# Histone deacetylase 19 (HDA19), Arabidopsis thaliana

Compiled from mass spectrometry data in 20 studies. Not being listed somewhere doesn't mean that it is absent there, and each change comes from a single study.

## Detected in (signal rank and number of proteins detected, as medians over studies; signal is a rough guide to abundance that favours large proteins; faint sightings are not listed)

leaf  #2200 of 4300 (1 study)
mature pollen  #2000 of 3700 (1 study)
shoot  #3100 of 6000 (3 studies, 1700 to 3900)
seed  #3500 of 7800 (1 study)
seedling  #3200 of 5000 (5 studies, 2600 to 4200)
cell suspension culture  #3200 of 4800 (1 study)
whole plant  #4200 of 7700 (2 studies, 3200 to 5200)
root  #3900 of 6600 (5 studies, 1600 to 4600)

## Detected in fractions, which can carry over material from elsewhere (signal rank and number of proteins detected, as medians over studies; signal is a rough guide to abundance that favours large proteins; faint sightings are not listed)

leaf nuclei, nuclear extract  #290 of 1600 (1 study)
seed, polysomes  #1600 of 6400 (1 study)

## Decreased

90 min twilight vs 0 min twilight in wild type, in rosettes of Arabidopsis thaliana Col-0 plants grown in 12 h light/12 h dark: 2.8x (n=4)
carbon starvation vs control with carbon, in atg7 knockout, in Arabidopsis thaliana plants: 2.1x (n=4)

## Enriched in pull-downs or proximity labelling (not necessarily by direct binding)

GBPL3-TurboID-3HA pull-down vs wild-type control pull-down, in streptavidin pull-downs from biotin-treated 7-day-old Arabidopsis thaliana seedlings: quantified only in GBPL3 bait (n=2)